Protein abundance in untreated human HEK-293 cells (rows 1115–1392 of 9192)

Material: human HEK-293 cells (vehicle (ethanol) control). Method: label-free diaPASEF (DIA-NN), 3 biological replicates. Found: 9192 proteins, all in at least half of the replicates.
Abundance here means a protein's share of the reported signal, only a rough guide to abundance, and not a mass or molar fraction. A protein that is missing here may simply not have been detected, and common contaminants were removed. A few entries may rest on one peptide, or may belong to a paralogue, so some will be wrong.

Gene name,Name,Amount (ppm)
PUS1,Pseudouridylate synthase 1 homolog,210
TP53,Cellular tumor antigen p53,210
TIAL1,Nucleolysin TIAR,210
NDUFB1,NADH dehydrogenase [ubiquinone] 1 beta subcomplex subunit 1,210
BZW2,eIF5-mimic protein 1,210
SUGT1,Protein SGT1 homolog,210
DYNLRB1,Dynein light chain roadblock-type 1,210
TRA2A,Transformer-2 protein homolog alpha,210
RRP1B,Ribosomal RNA processing protein 1 homolog B,200
S100A11,Protein S100-A11,200
SNX9,Sorting nexin-9,200
JPT1,Jupiter microtubule associated homolog 1,200
AK3,"GTP:AMP phosphotransferase AK3, mitochondrial",200
TSFM,"Elongation factor Ts, mitochondrial",200
BUD31,Protein BUD31 homolog,200
CENPV,Centromere protein V,200
WDR12,Ribosome biogenesis protein WDR12,200
IGF2BP2,Insulin-like growth factor 2 mRNA-binding protein 2,200
RNH1,Ribonuclease inhibitor,200
BTF3,Transcription factor BTF3,200
TXNRD1,"Thioredoxin reductase 1, cytoplasmic",200
EXOSC3,Exosome complex component RRP40,200
AP2M1,AP-2 complex subunit mu,200
AP3D1,AP-3 complex subunit delta-1,200
NIF3L1,NIF3-like protein 1,200
DNMT1,DNA (cytosine-5)-methyltransferase 1,200
SNX3,Sorting nexin-3,200
MPDU1,Mannose-P-dolichol utilization defect 1 protein,200
UPF1,Regulator of nonsense transcripts 1,200
ADSL,Adenylosuccinate lyase,200
SRP19,Signal recognition particle 19 kDa protein,200
GEMIN5,Gem-associated protein 5,200
IDH3B,"Isocitrate dehydrogenase [NAD] subunit beta, mitochondrial",200
UMPS,Uridine 5'-monophosphate synthase,200
MAD2L1,Mitotic spindle assembly checkpoint protein MAD2A,200
ARPC3,Actin-related protein 2/3 complex subunit 3,200
SEC31A,Protein transport protein Sec31A,200
AP3B1,AP-3 complex subunit beta-1,200
SEC61B,Protein transport protein Sec61 subunit beta,200
PGM3,Phosphoacetylglucosamine mutase,200
ARF4,ADP-ribosylation factor 4,200
NIPSNAP1,Protein NipSnap homolog 1,200
FDPS,Farnesyl pyrophosphate synthase,200
NDUFA12,NADH dehydrogenase [ubiquinone] 1 alpha subcomplex subunit 12,200
SEPHS1,"Selenide, water dikinase 1",200
H1-5,Histone H1.5,200
PRPF6,Pre-mRNA-processing factor 6,200
PPT1,Palmitoyl-protein thioesterase 1,200
PRPSAP2,Phosphoribosyl pyrophosphate synthase-associated protein 2,200
TMEM14C,Transmembrane protein 14C,200
GAPVD1,GTPase-activating protein and VPS9 domain-containing protein 1,200
ERP44,Endoplasmic reticulum resident protein 44,200
WDR82,WD repeat-containing protein 82,200
NADK2,"NAD kinase 2, mitochondrial",200
PSPC1,Paraspeckle component 1,200
S100A13,Protein S100-A13,200
PAPOLA,Poly(A) polymerase alpha,200
GFPT1,Glutamine--fructose-6-phosphate aminotransferase [isomerizing] 1,200
TSR1,Pre-rRNA-processing protein TSR1 homolog,200
ACTR2,Actin-related protein 2,200
MAP2K2,Dual specificity mitogen-activated protein kinase kinase 2,200
AHSA1,Activator of 90 kDa heat shock protein ATPase homolog 1,200
ME2,"NAD-dependent malic enzyme, mitochondrial",200
MTA2,Metastasis-associated protein MTA2,200
TMSB4X,Thymosin beta-4,200
AP1M1,AP-1 complex subunit mu-1,200
SDHD,"Succinate dehydrogenase [ubiquinone] cytochrome b small subunit, mitochondrial",200
UGP2,UTP--glucose-1-phosphate uridylyltransferase,200
MAP2K1,Dual specificity mitogen-activated protein kinase kinase 1,200
SRRM2,Serine/arginine repetitive matrix protein 2,200
GNAI3,Guanine nucleotide-binding protein G(i) subunit alpha-3,200
GNL3,Guanine nucleotide-binding protein-like 3,200
BOLA2,BolA-like protein 2,200
POLR2E,"DNA-directed RNA polymerases I, II, and III subunit RPABC1",200
IFT25,Intraflagellar transport protein 25 homolog,200
IDH2,"Isocitrate dehydrogenase [NADP], mitochondrial",200
NDUFB10,NADH dehydrogenase [ubiquinone] 1 beta subcomplex subunit 10,200
RPRD1B,Regulation of nuclear pre-mRNA domain-containing protein 1B,200
ACTN1,Alpha-actinin-1,190
DRG1,Developmentally-regulated GTP-binding protein 1,190
HUWE1,E3 ubiquitin-protein ligase HUWE1,190
HEATR3,HEAT repeat-containing protein 3,190
POLR2H,"DNA-directed RNA polymerases I, II, and III subunit RPABC3",190
CLTB,Clathrin light chain B,190
PPP5C,Serine/threonine-protein phosphatase 5,190
EXOSC9,Exosome complex component RRP45,190
RPL7L1,Ribosomal protein uL30-like,190
USO1,General vesicular transport factor p115,190
DFFA,DNA fragmentation factor subunit alpha,190
SEC23A,Protein transport protein Sec23A,190
UFD1,Ubiquitin recognition factor in ER-associated degradation protein 1,190
TOMM34,Mitochondrial import receptor subunit TOM34,190
SMN1,Survival motor neuron protein,190
TIMM50,Mitochondrial import inner membrane translocase subunit TIM50,190
CCDC124,Coiled-coil domain-containing protein 124,190
SRPRB,Signal recognition particle receptor subunit beta,190
AKAP12,A-kinase anchor protein 12,190
CNDP2,Cytosolic non-specific dipeptidase,190
KLC1,Kinesin light chain 1,190
HINT2,Adenosine 5'-monophosphoramidase HINT2,190
SNX4,Sorting nexin-4,190
CC2D1A,Coiled-coil and C2 domain-containing protein 1A,190
BCL2L2,Bcl-2-like protein 2,190
CSNK2B,Casein kinase II subunit beta,190
HCCS,Holocytochrome c-type synthase,190
GALK1,Galactokinase,190
GSTM3,Glutathione S-transferase Mu 3,190
NAE1,NEDD8-activating enzyme E1 regulatory subunit,190
BRD4,Bromodomain-containing protein 4,190
HSPA14,Heat shock 70 kDa protein 14,190
CUL2,Cullin-2,190
EIF4G2,Eukaryotic translation initiation factor 4 gamma 2,190
RPS26,Small ribosomal subunit protein eS26,190
TMEM263,Transmembrane protein 263,190
HEXB,Beta-hexosaminidase subunit beta,190
NAT10,RNA cytidine acetyltransferase,190
CTNNA1,Catenin alpha-1,190
MTCH2,Mitochondrial carrier homolog 2,190
DNAJC9,DnaJ homolog subfamily C member 9,190
GATD3,"Glutamine amidotransferase-like class 1 domain-containing protein 3, mitochondrial",190
MFAP1,Microfibrillar-associated protein 1,190
ATP6V1G1,V-type proton ATPase subunit G 1,190
DNAJB11,DnaJ homolog subfamily B member 11,190
RDX,Radixin,190
UBAC1,Ubiquitin-associated domain-containing protein 1,190
IPO4,Importin-4,190
WARS1,"Tryptophan--tRNA ligase, cytoplasmic",190
LIG1,DNA ligase 1,190
PQBP1,Polyglutamine-binding protein 1,190
MRPL47,Large ribosomal subunit protein uL29m,190
MCMBP,Mini-chromosome maintenance complex-binding protein,190
ADI1,Acireductone dioxygenase,190
COA3,"Cytochrome c oxidase assembly factor 3 homolog, mitochondrial",180
QARS1,Glutamine--tRNA ligase,180
SEC13,Protein SEC13 homolog,180
ADRM1,Proteasomal ubiquitin receptor ADRM1,180
NSF,Vesicle-fusing ATPase,180
XPNPEP1,Xaa-Pro aminopeptidase 1,180
MAPK14,Mitogen-activated protein kinase 14,180
HSDL2,Hydroxysteroid dehydrogenase-like protein 2,180
TBCB,Tubulin-folding cofactor B,180
HSD17B12,Very-long-chain 3-oxoacyl-CoA reductase,180
LAP3,Cytosol aminopeptidase,180
UFC1,Ubiquitin-fold modifier-conjugating enzyme 1,180
KDM1A,Lysine-specific histone demethylase 1A,180
DRG2,Developmentally-regulated GTP-binding protein 2,180
ACTR1A,Alpha-centractin,180
PSMA2,Proteasome subunit alpha type-2,180
BPNT1,"3'(2'),5'-bisphosphate nucleotidase 1",180
ATP6V1B2,"V-type proton ATPase subunit B, brain isoform",180
GMFB,Glia maturation factor beta,180
DPM1,Dolichol-phosphate mannosyltransferase subunit 1,180
DNAJB1,DnaJ homolog subfamily B member 1,180
PSAP,Prosaposin,180
ENO2,Gamma-enolase,180
MRPL21,Large ribosomal subunit protein bL21m,180
CAPZA2,F-actin-capping protein subunit alpha-2,180
CHMP2A,Charged multivesicular body protein 2a,180
CLIC4,Chloride intracellular channel protein 4,180
MRPS28,Small ribosomal subunit protein bS1m,180
PES1,Pescadillo homolog,180
CHCHD3,MICOS complex subunit MIC19,180
DENR,Density-regulated protein,180
RFC4,Replication factor C subunit 4,180
NSFL1C,NSFL1 cofactor p47,180
PDAP1,28 kDa heat- and acid-stable phosphoprotein,180
NUP133,Nuclear pore complex protein Nup133,180
PM20D2,Xaa-Arg dipeptidase,180
HSPA4L,Heat shock 70 kDa protein 4L,180
RTN4,Reticulon-4,180
PFKM,"ATP-dependent 6-phosphofructokinase, muscle type",180
LBR,Delta(14)-sterol reductase LBR,180
COLGALT1,Procollagen galactosyltransferase 1,180
NT5DC1,5'-nucleotidase domain-containing protein 1,180
NLRC3,NLR family CARD domain-containing protein 3,180
DDX47,Probable ATP-dependent RNA helicase DDX47,180
ECHS1,"Enoyl-CoA hydratase, mitochondrial",180
GAMT,Guanidinoacetate N-methyltransferase,180
UROD,Uroporphyrinogen decarboxylase,180
SLIRP,"SRA stem-loop-interacting RNA-binding protein, mitochondrial",180
SAMM50,Sorting and assembly machinery component 50 homolog,180
POLR1C,DNA-directed RNA polymerases I and III subunit RPAC1,180
LYAR,Cell growth-regulating nucleolar protein,180
GMPR2,GMP reductase 2,180
NAA25,"N-alpha-acetyltransferase 25, NatB auxiliary subunit",180
CTNND1,Catenin delta-1,180
WDR5,WD repeat-containing protein 5,180
RAB6A,Ras-related protein Rab-6A,180
DLST,"Dihydrolipoyllysine-residue succinyltransferase component of 2-oxoglutarate dehydrogenase complex, mitochondrial",180
EXOSC6,Exosome complex component MTR3,180
CLIP1,CAP-Gly domain-containing linker protein 1,180
PPAT,Amidophosphoribosyltransferase,180
WDR3,WD repeat-containing protein 3,170
ABCF2,ATP-binding cassette sub-family F member 2,170
EIF2AK2,"Interferon-induced, double-stranded RNA-activated protein kinase",170
MT-ND4,NADH-ubiquinone oxidoreductase chain 4,170
FANCI,Fanconi anemia group I protein,170
BID,BH3-interacting domain death agonist,170
IDE,Insulin-degrading enzyme,170
DPYSL2,Dihydropyrimidinase-related protein 2,170
SMAD3,Mothers against decapentaplegic homolog 3,170
UCK2,Uridine-cytidine kinase 2,170
EPPK1,Epiplakin,170
ATP1B1,Sodium/potassium-transporting ATPase subunit beta-1,170
STK24,Serine/threonine-protein kinase 24,170
SLC25A24,Mitochondrial adenyl nucleotide antiporter SLC25A24,170
MRPL24,Large ribosomal subunit protein uL24m,170
XRN2,5'-3' exoribonuclease 2,170
UNC45A,Protein unc-45 homolog A,170
MOB4,MOB-like protein phocein,170
OXCT1,"Succinyl-CoA:3-ketoacid coenzyme A transferase 1, mitochondrial",170
CHORDC1,Cysteine and histidine-rich domain-containing protein 1,170
MYO6,Unconventional myosin-VI,170
COIL,Coilin,170
HMGCS1,"Hydroxymethylglutaryl-CoA synthase, cytoplasmic",170
CNP,"2',3'-cyclic-nucleotide 3'-phosphodiesterase",170
CYRIB,CYFIP-related Rac1 interactor B,170
GTF3C5,General transcription factor 3C polypeptide 5,170
SLFN11,Schlafen family member 11,170
HLA-A,"HLA class I histocompatibility antigen, A alpha chain",170
TXLNA,Alpha-taxilin,170
EPS15,Epidermal growth factor receptor substrate 15,170
RBMS1,"RNA-binding motif, single-stranded-interacting protein 1",170
PKN2,Serine/threonine-protein kinase N2,170
TRMT112,Multifunctional methyltransferase subunit TRM112-like protein,170
SLC25A1,"Tricarboxylate transport protein, mitochondrial",170
HAGH,"Hydroxyacylglutathione hydrolase, mitochondrial",170
MRPL15,Large ribosomal subunit protein uL15m,170
TPP2,Tripeptidyl-peptidase 2,170
SCFD1,Sec1 family domain-containing protein 1,170
MCTS1,Malignant T-cell-amplified sequence 1,170
EPS15L1,Epidermal growth factor receptor substrate 15-like 1,170
TMED5,Transmembrane emp24 domain-containing protein 5,170
TMX1,Thioredoxin-related transmembrane protein 1,170
APEH,Acylamino-acid-releasing enzyme,170
TIMM8B,Mitochondrial import inner membrane translocase subunit Tim8 B,170
HNRNPLL,Heterogeneous nuclear ribonucleoprotein L-like,170
BSG,Basigin,170
HEBP2,Heme-binding protein 2,170
RRP1,Ribosomal RNA processing protein 1 homolog A,170
PEPD,Xaa-Pro dipeptidase,170
FAM50A,Protein FAM50A,170
SNW1,SNW domain-containing protein 1,170
PRPF31,U4/U6 small nuclear ribonucleoprotein Prp31,170
OGA,Protein O-GlcNAcase,170
PGM2,Phosphopentomutase,170
THOP1,Thimet oligopeptidase,170
FAIM,Fas apoptotic inhibitory molecule 1,170
TSNAX,Translin-associated protein X,170
NMT1,Glycylpeptide N-tetradecanoyltransferase 1,170
CTNNBL1,Beta-catenin-like protein 1,170
NCAPG,Condensin complex subunit 3,170
PURA,Transcriptional activator protein Pur-alpha,170
LARP1,La-related protein 1,170
NDUFS3,"NADH dehydrogenase [ubiquinone] iron-sulfur protein 3, mitochondrial",170
SBDS,Ribosome maturation protein SBDS,170
ARPC1A,Actin-related protein 2/3 complex subunit 1A,170
CNOT1,CCR4-NOT transcription complex subunit 1,170
ALDH2,"Aldehyde dehydrogenase, mitochondrial",170
PRPF4,U4/U6 small nuclear ribonucleoprotein Prp4,170
HIBADH,"3-hydroxyisobutyrate dehydrogenase, mitochondrial",170
MSH6,DNA mismatch repair protein Msh6,170
GTF3C4,General transcription factor 3C polypeptide 4,170
GOLT1B,Vesicle transport protein GOT1B,170
TBL1XR1,F-box-like/WD repeat-containing protein TBL1XR1,170
BROX,BRO1 domain-containing protein BROX,170
PPIL4,Peptidyl-prolyl cis-trans isomerase-like 4,160
UBE2O,(E3-independent) E2 ubiquitin-conjugating enzyme,160
SNRPB2,U2 small nuclear ribonucleoprotein B'',160
DYNC1I2,Cytoplasmic dynein 1 intermediate chain 2,160
PFDN5,Prefoldin subunit 5,160
DTD1,D-aminoacyl-tRNA deacylase 1,160
SLX9,Ribosome biogenesis protein SLX9 homolog,160
CORO7,Coronin-7,160
IPO8,Importin-8,160
GRWD1,Glutamate-rich WD repeat-containing protein 1,160
MRPL9,Large ribosomal subunit protein bL9m,160
SNRNP40,U5 small nuclear ribonucleoprotein 40 kDa protein,160